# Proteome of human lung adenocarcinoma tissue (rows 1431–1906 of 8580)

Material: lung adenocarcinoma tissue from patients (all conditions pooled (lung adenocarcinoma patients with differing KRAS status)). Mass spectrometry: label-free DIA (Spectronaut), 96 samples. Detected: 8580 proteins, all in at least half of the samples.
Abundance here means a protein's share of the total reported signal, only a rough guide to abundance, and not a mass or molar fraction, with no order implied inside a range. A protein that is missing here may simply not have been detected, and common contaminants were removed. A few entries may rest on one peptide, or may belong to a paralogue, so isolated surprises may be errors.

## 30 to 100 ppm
- ABHD16A, Phosphatidylserine lipase ABHD16A
- ACADS, Short-chain specific acyl-CoA dehydrogenase, mitochondrial
- ACADSB, Short/branched chain specific acyl-CoA dehydrogenase, mitochondrial
- ACBD3, Golgi resident protein GCP60
- ACE, Angiotensin-converting enzyme
- ACIN1, Apoptotic chromatin condensation inducer in the nucleus
- ACOT7, Cytosolic acyl coenzyme A thioester hydrolase
- ACSL1, Long-chain-fatty-acid--CoA ligase 1
- ACSS1, Acetyl-coenzyme A synthetase 2-like, mitochondrial
- ADH1C, Alcohol dehydrogenase 1C
- ADPRS, ADP-ribosylhydrolase ARH3
- AGL, Glycogen debranching enzyme
- AGPAT1, 1-acyl-sn-glycerol-3-phosphate acyltransferase alpha
- AGPAT2, 1-acyl-sn-glycerol-3-phosphate acyltransferase beta
- AGTRAP, Type-1 angiotensin II receptor-associated protein
- AIF1, Allograft inflammatory factor 1
- AKR1B10, Aldo-keto reductase family 1 member B10
- AKR1C1, Aldo-keto reductase family 1 member C1
- ALDH18A1, Delta-1-pyrroline-5-carboxylate synthase
- ALDH5A1, Succinate-semialdehyde dehydrogenase, mitochondrial
- AMPD2, AMP deaminase 2
- ANP32E, Acidic leucine-rich nuclear phosphoprotein 32 family member E
- AP2M1, AP-2 complex subunit mu
- AP3M1, AP-3 complex subunit mu-1
- AP3S1, AP-3 complex subunit sigma-1
- APOB, Apolipoprotein B-100
- APOC1, Apolipoprotein C-I
- APOH, Beta-2-glycoprotein 1
- ARF5, ADP-ribosylation factor 5
- ARHGAP17, Rho GTPase-activating protein 17
- ARL1, ADP-ribosylation factor-like protein 1
- ARL8A, ADP-ribosylation factor-like protein 8A
- ARPIN, Arpin
- ASB6, Ankyrin repeat and SOCS box protein 6
- ASH1L, Histone-lysine N-methyltransferase ASH1L
- ASPM, Abnormal spindle-like microcephaly-associated protein
- ATAD1, Outer mitochondrial transmembrane helix translocase
- ATAD3C, ATPase family AAA domain-containing protein 3C
- ATG3, Ubiquitin-like-conjugating enzyme ATG3
- ATP6V1F, V-type proton ATPase subunit F
- AUH, Methylglutaconyl-CoA hydratase, mitochondrial
- BAG3, BAG family molecular chaperone regulator 3
- BAG6, Large proline-rich protein BAG6
- BCAT2, Branched-chain-amino-acid aminotransferase, mitochondrial
- BCKDHB, 2-oxoisovalerate dehydrogenase subunit beta, mitochondrial
- BOD1L1, Biorientation of chromosomes in cell division protein 1-like 1
- BOLA2, BolA-like protein 2
- BRK1, Protein BRICK1
- BROX, BRO1 domain-containing protein BROX
- BST1, ADP-ribosyl cyclase/cyclic ADP-ribose hydrolase 2
- BST2, Bone marrow stromal antigen 2
- C11orf54, Ester hydrolase C11orf54
- C8orf82, UPF0598 protein C8orf82
- C9, Complement component C9
- CAB39, Calcium-binding protein 39
- CAMK2B, Calcium/calmodulin-dependent protein kinase type II subunit beta
- CAMK2D, Calcium/calmodulin-dependent protein kinase type II subunit delta
- CAPRIN1, Caprin-1
- CARS1, Cysteine--tRNA ligase, cytoplasmic
- CASP1, Caspase-1
- CAVIN3, Caveolae-associated protein 3
- CCAR1, Cell division cycle and apoptosis regulator protein 1
- CCDC124, Coiled-coil domain-containing protein 124
- CCDC22, Coiled-coil domain-containing protein 22
- CCDC9, Coiled-coil domain-containing protein 9
- CCS, Copper chaperone for superoxide dismutase
- CD151, CD151 antigen
- CD55, Complement decay-accelerating factor
- CD68, Macrosialin
- CDH1, Cadherin-1
- CDS1, Phosphatidate cytidylyltransferase 1
- CDV3, Protein CDV3 homolog
- CELF1, CUGBP Elav-like family member 1
- CFAP20, Cilia- and flagella-associated protein 20
- CFB, Complement factor B
- CFH, Complement factor H
- CGGBP1, CGG triplet repeat-binding protein 1
- CHMP1B, Charged multivesicular body protein 1b
- CHP1, Calcineurin B homologous protein 1
- CIAPIN1, Anamorsin
- CKMT2, Creatine kinase S-type, mitochondrial
- CLC, Galectin-10
- CLIC6, Chloride intracellular channel protein 6
- CLNS1A, Methylosome subunit pICln
- CMA1, Chymase
- CMAS, N-acylneuraminate cytidylyltransferase
- CNPY2, Protein canopy homolog 2
- CNPY3, Protein canopy homolog 3
- COA3, Cytochrome c oxidase assembly factor 3 homolog, mitochondrial
- COASY, Bifunctional coenzyme A synthase
- COL3A1, Collagen alpha-1(III) chain
- COL5A1, Collagen alpha-1(V) chain
- COL5A2, Collagen alpha-2(V) chain
- COPG1, Coatomer subunit gamma-1
- CORO7, Coronin-7
- CPNE3, Copine-3
- CPT2, Carnitine O-palmitoyltransferase 2, mitochondrial
- CPVL, Probable serine carboxypeptidase CPVL
- CPZ, Carboxypeptidase Z
- CRKL, Crk-like protein
- CRYAB, Alpha-crystallin B chain
- CRYL1, Lambda-crystallin homolog
- CRYM, Ketimine reductase mu-crystallin
- CSK, Tyrosine-protein kinase CSK
- CST3, Cystatin-C
- CTPS2, CTP synthase 2
- CTSA, Lysosomal protective protein
- CYP27A1, Sterol 26-hydroxylase, mitochondrial
- CYSTM1, Cysteine-rich and transmembrane domain-containing protein 1
- CZIB, CXXC motif containing zinc binding protein
- DAZAP1, DAZ-associated protein 1
- DBN1, Drebrin
- DDX23, Probable ATP-dependent RNA helicase DDX23
- DDX42, ATP-dependent RNA helicase DDX42
- DENR, Density-regulated protein
- DERPC, Decreased expression in renal and prostate cancer protein
- DLD, Dihydrolipoyl dehydrogenase, mitochondrial
- DMBT1, Scavenger receptor cysteine-rich domain-containing protein DMBT1
- DNAJA3, DnaJ homolog subfamily A member 3, mitochondrial
- DNM1L, Dynamin-1-like protein
- DNM2, Dynamin-2
- DNPH1, 5-hydroxymethyl-dUMP N-hydrolase
- DPM3, Dolichol-phosphate mannosyltransferase subunit 3
- DPY30, Protein dpy-30 homolog
- DR1, Protein Dr1
- DRAP1, Dr1-associated corepressor
- DTD1, D-aminoacyl-tRNA deacylase 1
- DUSP3, Dual specificity protein phosphatase 3
- EBP, 3-beta-hydroxysteroid-Delta(8),Delta(7)-isomerase
- EFEMP2, EGF-containing fibulin-like extracellular matrix protein 2
- EIF2A, Eukaryotic translation initiation factor 2A
- EIF3C, Eukaryotic translation initiation factor 3 subunit C
- EIF3E, Eukaryotic translation initiation factor 3 subunit E
- EIF3I, Eukaryotic translation initiation factor 3 subunit I
- EIF5, Eukaryotic translation initiation factor 5
- EMC1, ER membrane protein complex subunit 1
- EMC2, ER membrane protein complex subunit 2
- EMC3, ER membrane protein complex subunit 3
- EML1, Echinoderm microtubule-associated protein-like 1
- EML2, Echinoderm microtubule-associated protein-like 2
- ENDOD1, Endonuclease domain-containing 1 protein
- ENG, Endoglin
- ENO3, Beta-enolase
- ENSA, Alpha-endosulfine
- EPB41, Protein 4.1
- EPHB2, Ephrin type-B receptor 2
- EPRS1, Bifunctional glutamate/proline--tRNA ligase
- EPX, Eosinophil peroxidase
- ERAP1, Endoplasmic reticulum aminopeptidase 1
- ERAP2, Endoplasmic reticulum aminopeptidase 2
- ESD, S-formylglutathione hydrolase
- ESYT2, Extended synaptotagmin-2
- EXOSC6, Exosome complex component MTR3
- F2, Prothrombin
- FABP3, Fatty acid-binding protein, heart
- FAHD1, Oxaloacetate tautomerase FAHD1, mitochondrial
- FAM98B, Protein FAM98B
- FARSA, Phenylalanine--tRNA ligase alpha subunit
- FARSB, Phenylalanine--tRNA ligase beta subunit
- FBLN2, Fibulin-2
- FCGRT, IgG receptor FcRn large subunit p51
- FDPS, Farnesyl pyrophosphate synthase
- FERMT2, Fermitin family homolog 2
- FHDC1, FH2 domain-containing protein 1
- FIS1, Mitochondrial fission 1 protein
- FKBP2, Peptidyl-prolyl cis-trans isomerase FKBP2
- FLII, Protein flightless-1 homolog
- FMOD, Fibromodulin
- FRMPD1, FERM and PDZ domain-containing protein 1
- FXR2, RNA-binding protein FXR2
- GAR1, H/ACA ribonucleoprotein complex subunit 1
- GARS1, Glycine--tRNA ligase
- GBE1, 1,4-alpha-glucan-branching enzyme
- GC, Vitamin D-binding protein
- GCDH, Glutaryl-CoA dehydrogenase, mitochondrial
- GCHFR, GTP cyclohydrolase 1 feedback regulatory protein
- GGCT, Gamma-glutamylcyclotransferase
- GGT5, Glutathione hydrolase 5 proenzyme
- GK, Glycerol kinase
- GLIPR2, Golgi-associated plant pathogenesis-related protein 1
- GLRX3, Glutaredoxin-3
- GM2A, Ganglioside GM2 activator
- GMPPB, Mannose-1-phosphate guanylyltransferase catalytic subunit beta
- GMPR2, GMP reductase 2
- GMPS, GMP synthase [glutamine-hydrolyzing]
- GNG2, Guanine nucleotide-binding protein G(I)/G(S)/G(O) subunit gamma-2
- GORASP2, Golgi reassembly-stacking protein 2
- GRIN2D, Glutamate receptor ionotropic, NMDA 2D
- GRK2, Beta-adrenergic receptor kinase 1
- GSDMD, Gasdermin-D
- GSPT1, Eukaryotic peptide chain release factor GTP-binding subunit ERF3A
- GSS, Glutathione synthetase
- GSTM3, Glutathione S-transferase Mu 3
- GSTM5, Glutathione S-transferase Mu 5
- GTF2A1, Transcription initiation factor IIA subunit 1
- HABP2, Factor VII-activating protease
- HAGH, Hydroxyacylglutathione hydrolase, mitochondrial
- HBG2, Hemoglobin subunit gamma-2
- HCLS1, Hematopoietic lineage cell-specific protein
- HDLBP, Vigilin
- HGS, Hepatocyte growth factor-regulated tyrosine kinase substrate
- HIGD1A, HIG1 domain family member 1A, mitochondrial
- HKDC1, Hexokinase HKDC1
- HLA-DMB, HLA class II histocompatibility antigen, DM beta chain
- HLA-DPB1, HLA class II histocompatibility antigen, DP beta 1 chain
- HMGN4, High mobility group nucleosome-binding domain-containing protein 4
- HPGD, 15-hydroxyprostaglandin dehydrogenase [NAD(+)]
- HSPA12B, Heat shock 70 kDa protein 12B
- HSPA4L, Heat shock 70 kDa protein 4L
- HSPB8, Heat shock protein beta-8
- HTRA1, Serine protease HTRA1
- IBA57, Iron-sulfur cluster assembly factor IBA57, mitochondrial
- IDH3G, Isocitrate dehydrogenase [NAD] subunit gamma, mitochondrial
- IGHV3-49, Immunoglobulin heavy variable 3-49
- IGHV3-72, Immunoglobulin heavy variable 3-72
- IGKV3D-15, Immunoglobulin kappa variable 3D-15
- IGLV1-51, Immunoglobulin lambda variable 1-51
- IL16, Pro-interleukin-16
- ILK, Scaffold protein ILK
- ILVBL, 2-hydroxyacyl-CoA lyase 2
- IMMT, MICOS complex subunit MIC60
- IRGQ, Immunity-related GTPase family Q protein
- ISLR, Immunoglobulin superfamily containing leucine-rich repeat protein
- ISYNA1, Inositol-3-phosphate synthase 1
- ITGAM, Integrin alpha-M
- ITGAV, Integrin alpha-V
- KANK2, KN motif and ankyrin repeat domain-containing protein 2
- KANK4, KN motif and ankyrin repeat domain-containing protein 4
- KARS1, Lysine--tRNA ligase
- KHDRBS1, KH domain-containing, RNA-binding, signal transduction-associated protein 1
- KIF2A, Kinesin-like protein KIF2A
- LAMB3, Laminin subunit beta-3
- LAMC1, Laminin subunit gamma-1
- LAMP3, Lysosome-associated membrane glycoprotein 3
- LAMTOR1, Ragulator complex protein LAMTOR1
- LAMTOR2, Ragulator complex protein LAMTOR2
- LBR, Delta(14)-sterol reductase LBR
- LEMD2, LEM domain-containing protein 2
- LGMN, Legumain
- LIMS1, LIM and senescent cell antigen-like-containing domain protein 1
- LMO7, LIM domain only protein 7
- LNPEP, Leucyl-cystinyl aminopeptidase
- LNPK, Endoplasmic reticulum junction formation protein lunapark
- LONP1, Lon protease homolog, mitochondrial
- LPCAT3, Lysophospholipid acyltransferase 5
- LRBA, Lipopolysaccharide-responsive and beige-like anchor protein
- LRCH4, Leucine-rich repeat and calponin homology domain-containing protein 4
- LRRK1, Leucine-rich repeat serine/threonine-protein kinase 1
- LSM6, U6 snRNA-associated Sm-like protein LSm6
- LSP1, Lymphocyte-specific protein 1
- LZIC, Protein LZIC
- MACROD1, ADP-ribose glycohydrolase MACROD1
- MACROH2A2, Core histone macro-H2A.2
- MAGOH, Protein mago nashi homolog
- MAGT1, Dolichyl-diphosphooligosaccharide--protein glycosyltransferase subunit MAGT1
- MANF, Mesencephalic astrocyte-derived neurotrophic factor
- MAP2K1, Dual specificity mitogen-activated protein kinase kinase 1
- MAPK1IP1L, MAPK-interacting and spindle-stabilizing protein-like
- MARCKS, Myristoylated alanine-rich C-kinase substrate
- MBOAT7, Membrane-bound acylglycerophosphatidylinositol O-acyltransferase MBOAT7
- MCAM, Cell surface glycoprotein MUC18
- MCCC1, Methylcrotonoyl-CoA carboxylase subunit alpha, mitochondrial
- MCCC2, Methylcrotonoyl-CoA carboxylase beta chain, mitochondrial
- MLEC, Malectin
- MLPH, Melanophilin
- MNDA, Myeloid cell nuclear differentiation antigen
- MPDU1, Mannose-P-dolichol utilization defect 1 protein
- MRPL12, Large ribosomal subunit protein bL12m
- MRPL19, Large ribosomal subunit protein bL19m
- MRPL38, Large ribosomal subunit protein mL38
- MRPL58, Large ribosomal subunit protein mL62
- MRPS7, Small ribosomal subunit protein uS7m
- MT-ND2, NADH-ubiquinone oxidoreductase chain 2
- MTCH1, Mitochondrial carrier homolog 1
- MYDGF, Myeloid-derived growth factor
- MYO1F, Unconventional myosin-If
- MYO6, Unconventional myosin-VI
- NAP1L1, Nucleosome assembly protein 1-like 1
- NCALD, Neurocalcin-delta
- NDUFA10, NADH dehydrogenase [ubiquinone] 1 alpha subcomplex subunit 10, mitochondrial
- NDUFA3, NADH dehydrogenase [ubiquinone] 1 alpha subcomplex subunit 3
- NDUFB1, NADH dehydrogenase [ubiquinone] 1 beta subcomplex subunit 1
- NDUFB3, NADH dehydrogenase [ubiquinone] 1 beta subcomplex subunit 3
- NDUFB4, NADH dehydrogenase [ubiquinone] 1 beta subcomplex subunit 4
- NDUFB8, NADH dehydrogenase [ubiquinone] 1 beta subcomplex subunit 8, mitochondrial
- NDUFS4, NADH dehydrogenase [ubiquinone] iron-sulfur protein 4, mitochondrial
- NDUFS5, NADH dehydrogenase [ubiquinone] iron-sulfur protein 5
- NES, Nestin
- NIBAN1, Protein Niban 1
- NIPSNAP2, Protein NipSnap homolog 2
- NME1, Nucleoside diphosphate kinase A
- NME3, Nucleoside diphosphate kinase 3
- NOP56, Nucleolar protein 56
- NOP58, Nucleolar protein 58
- NPAS2, Neuronal PAS domain-containing protein 2
- NSFL1C, NSFL1 cofactor p47
- NUDT4, Diphosphoinositol polyphosphate phosphohydrolase 2
- NUMA1, Nuclear mitotic apparatus protein 1
- OXSR1, Serine/threonine-protein kinase OSR1
- PAFAH1B3, Platelet-activating factor acetylhydrolase IB subunit alpha1
- PCNA, Proliferating cell nuclear antigen
- PDLIM2, PDZ and LIM domain protein 2
- PDPR, Pyruvate dehydrogenase phosphatase regulatory subunit, mitochondrial
- PECAM1, Platelet endothelial cell adhesion molecule
- PFDN6, Prefoldin subunit 6
- PFKFB1, 6-phosphofructo-2-kinase/fructose-2,6-bisphosphatase 1
- PFKM, ATP-dependent 6-phosphofructokinase, muscle type
- PFN2, Profilin-2
- PHGDH, D-3-phosphoglycerate dehydrogenase
- PITHD1, PITH domain-containing protein 1
- PKP3, Plakophilin-3
- PLP2, Proteolipid protein 2
- PLXNB2, Plexin-B2
- PMM2, Phosphomannomutase 2
- PMPCB, Mitochondrial-processing peptidase subunit beta
- PNPT1, Polyribonucleotide nucleotidyltransferase 1, mitochondrial
- PODN, Podocan
- POR, NADPH--cytochrome P450 reductase
- POTEF, POTE ankyrin domain family member F
- PPCS, Phosphopantothenate--cysteine ligase
- PPIF, Peptidyl-prolyl cis-trans isomerase F, mitochondrial
- PPIL1, Peptidyl-prolyl cis-trans isomerase-like 1
- PPL, Periplakin
- PPM1F, Protein phosphatase 1F
- PPP2R2A, Serine/threonine-protein phosphatase 2A 55 kDa regulatory subunit B alpha isoform
- PPP4C, Serine/threonine-protein phosphatase 4 catalytic subunit
- PPT1, Palmitoyl-protein thioesterase 1
- PQBP1, Polyglutamine-binding protein 1
- PREB, Guanine nucleotide-exchange factor SEC12
- PRG3, Proteoglycan 3
- PRKACA, cAMP-dependent protein kinase catalytic subunit alpha
- PRKAR1A, cAMP-dependent protein kinase type I-alpha regulatory subunit
- PRKAR2A, cAMP-dependent protein kinase type II-alpha regulatory subunit
- PRPF19, Pre-mRNA-processing factor 19
- PRPF8, Pre-mRNA-processing-splicing factor 8
- PRPSAP1, Phosphoribosyl pyrophosphate synthase-associated protein 1
- PSMB5, Proteasome subunit beta type-5
- PSMD11, 26S proteasome non-ATPase regulatory subunit 11
- PSMD13, 26S proteasome non-ATPase regulatory subunit 13
- PSMD2, 26S proteasome non-ATPase regulatory subunit 2
- PSMD5, 26S proteasome non-ATPase regulatory subunit 5
- PSMD9, 26S proteasome non-ATPase regulatory subunit 9
- PTBP3, Polypyrimidine tract-binding protein 3
- PTK7, Inactive tyrosine-protein kinase 7
- PTPRC, Receptor-type tyrosine-protein phosphatase C
- PURB, Transcriptional regulator protein Pur-beta
- PYCARD, Apoptosis-associated speck-like protein containing a CARD
- PYGL, Glycogen phosphorylase, liver form
- PYM1, Partner of Y14 and mago
- RAB14, Ras-related protein Rab-14
- RAB21, Ras-related protein Rab-21
- RAB27A, Ras-related protein Rab-27A
- RAB35, Ras-related protein Rab-35
- RAB5B, Ras-related protein Rab-5B
- RAB6D, Ras-related protein Rab-6D
- RABIF, Guanine nucleotide exchange factor MSS4
- RAP1A, Ras-related protein Rap-1A
- RAP2B, Ras-related protein Rap-2b
- RAVER1, Ribonucleoprotein PTB-binding 1
- RBM12, RNA-binding protein 12
- REEP5, Receptor expression-enhancing protein 5
- RETREG3, Reticulophagy regulator 3
- RHOG, Rho-related GTP-binding protein RhoG
- RMDN3, Regulator of microtubule dynamics protein 3
- RPL36AL, Ribosomal protein eL42-like
- RPL37A, Large ribosomal subunit protein eL43
- RPL3L, Ribosomal protein uL3-like
- RPS15, Small ribosomal subunit protein uS19
- RRAGB, Ras-related GTP-binding protein B
- RRAS2, Ras-related protein R-Ras2
- RTCA, RNA 3'-terminal phosphate cyclase
- RTN3, Reticulon-3
- S100A16, Protein S100-A16
- SAFB, Scaffold attachment factor B1
- SAR1B, Small COPII coat GTPase SAR1B
- SCAMP3, Secretory carrier-associated membrane protein 3
- SCPEP1, Retinoid-inducible serine carboxypeptidase
- SCRN2, Secernin-2
- SEC13, Protein SEC13 homolog
- SEC23B, Protein transport protein Sec23B
- SEC61G, Protein transport protein Sec61 subunit gamma
- SEC62, Translocation protein SEC62
- SELENOM, Selenoprotein M
- SERPINF2, Alpha-2-antiplasmin
- SF1, Splicing factor 1
- SF3B1, Splicing factor 3B subunit 1
- SFTPC, Surfactant protein C
- SFXN3, Sideroflexin-3
- SGSH, N-sulphoglucosamine sulphohydrolase
- SH3GL1, Endophilin-A2
- SH3GLB2, Endophilin-B2
- SLC17A5, Sialin
- SLC35A4
- SLC39A11, Zinc transporter ZIP11
- SLC3A2, Amino acid transporter heavy chain SLC3A2
- SLFN5, Schlafen family member 5
- SMAP2, Stromal membrane-associated protein 2
- SMARCA5, SWI/SNF-related matrix-associated actin-dependent regulator of chromatin subfamily A member 5
- SMIM20, Small integral membrane protein 20
- SMU1, WD40 repeat-containing protein SMU1
- SNRNP200, U5 small nuclear ribonucleoprotein 200 kDa helicase
- SNX5, Sorting nexin-5
- SNX6, Sorting nexin-6
- SNX9, Sorting nexin-9
- SORBS2, Sorbin and SH3 domain-containing protein 2
- SP140L, Nuclear body protein SP140-like protein
- SPG21, Maspardin
- SRC, Proto-oncogene tyrosine-protein kinase Src
- SRP14, Signal recognition particle 14 kDa protein
- SRP54, Signal recognition particle subunit SRP54
- SRSF10, Serine/arginine-rich splicing factor 10
- SRSF6, Serine/arginine-rich splicing factor 6
- SSH3, Protein phosphatase Slingshot homolog 3
- SSR3, Translocon-associated protein subunit gamma
- STAT3, Signal transducer and activator of transcription 3
- STAT6, Signal transducer and activator of transcription 6
- STAU1, Double-stranded RNA-binding protein Staufen homolog 1
- STUB1, E3 ubiquitin-protein ligase CHIP
- SUMF2, Inactive C-alpha-formylglycine-generating enzyme 2
- SUMO1, Small ubiquitin-related modifier 1
- SUPT4H1, Transcription elongation factor SPT4
- SYNJ2BP, Synaptojanin-2-binding protein
- TARS3, Threonine--tRNA ligase 2, cytoplasmic
- TBC1D17, TBC1 domain family member 17
- TBCA, Tubulin-specific chaperone A
- TBCB, Tubulin-folding cofactor B
- TBL2, Transducin beta-like protein 2
- TFAM, Transcription factor A, mitochondrial
- TGFBI, Transforming growth factor-beta-induced protein ig-h3
- TIA1, Cytotoxic granule associated RNA binding protein TIA1
- TIMM8A, Mitochondrial import inner membrane translocase subunit Tim8 A
- TINAGL1, Tubulointerstitial nephritis antigen-like
- TJP1, Tight junction protein 1
- TM9SF2, Transmembrane 9 superfamily member 2
- TMA7, Translation machinery-associated protein 7
- TMEM167A, Protein kish-A
- TMEM258, Dolichyl-diphosphooligosaccharide--protein glycosyltransferase subunit TMEM258
- TMEM30A, Cell cycle control protein 50A
- TMEM97, Sigma intracellular receptor 2
- TMX4, Thioredoxin-related transmembrane protein 4
- TOMM20, Mitochondrial import receptor subunit TOM20 homolog
- TP53I3, Quinone oxidoreductase PIG3
- TPT1, Translationally-controlled tumor protein
- TRA2B, Transformer-2 protein homolog beta
- TRIP10, Cdc42-interacting protein 4
- TSPAN31, Tetraspanin-31
- TUBB4A, Tubulin beta-4A chain
- TUBG1, Tubulin gamma-1 chain
- TXNRD1, Thioredoxin reductase 1, cytoplasmic
- U2SURP, U2 snRNP-associated SURP motif-containing protein
- UBA2, SUMO-activating enzyme subunit 2
- UBA3, NEDD8-activating enzyme E1 catalytic subunit
- UBA6, Ubiquitin-like modifier-activating enzyme 6
- UBE2V2, Ubiquitin-conjugating enzyme E2 variant 2
- UBE2Z, Ubiquitin-conjugating enzyme E2 Z
- UBL5, Ubiquitin-like protein 5
- UBR4, E3 ubiquitin-protein ligase UBR4
- UCHL5, Ubiquitin carboxyl-terminal hydrolase isozyme L5
- UFD1, Ubiquitin recognition factor in ER-associated degradation protein 1
- UMPS, Uridine 5'-monophosphate synthase
- UQCR10, Cytochrome b-c1 complex subunit 9
- UQCRB, Cytochrome b-c1 complex subunit 7
- UQCRH, Cytochrome b-c1 complex subunit 6, mitochondrial
- USP7, Ubiquitin carboxyl-terminal hydrolase 7
- USP9X, Ubiquitin carboxyl-terminal hydrolase 9X
- VAPB, Vesicle-associated membrane protein-associated protein B/C
- VASP, Vasodilator-stimulated phosphoprotein
- VKORC1L1, Vitamin K epoxide reductase complex subunit 1-like protein 1
- VPS13C, Intermembrane lipid transfer protein VPS13C
- VPS4A, Vacuolar protein sorting-associated protein 4A
- WAS, Actin nucleation-promoting factor WAS
- WDR77, Methylosome protein WDR77
- WFS1, Wolframin
- XIRP1, Xin actin-binding repeat-containing protein 1
- YARS1, Tyrosine--tRNA ligase, cytoplasmic
- ZNRD2, Protein ZNRD2